**HP5 Heterochromatin protein 5, isoform B in Drosophila melanogaster**

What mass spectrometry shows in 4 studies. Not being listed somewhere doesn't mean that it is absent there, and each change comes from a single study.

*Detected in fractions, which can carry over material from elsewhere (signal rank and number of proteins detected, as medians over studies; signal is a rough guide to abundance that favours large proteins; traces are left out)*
• embryo, nuclear matrix	rank 320 of 1300 (1 study)
• embryo, nucleus	rank 560 of 3600 (1 study)

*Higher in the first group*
• Fl(2)d knockdown vs lacZ control knockdown [Drosophila S2R+ cells]: 2.2x (n=4)

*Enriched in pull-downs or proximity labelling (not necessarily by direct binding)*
• H2A.Z-FlagHA pull-down vs control pull-down [anti-FLAG pull-downs from Drosophila melanogaster ovaries]: quantified only in H2A.Z bait (n=3)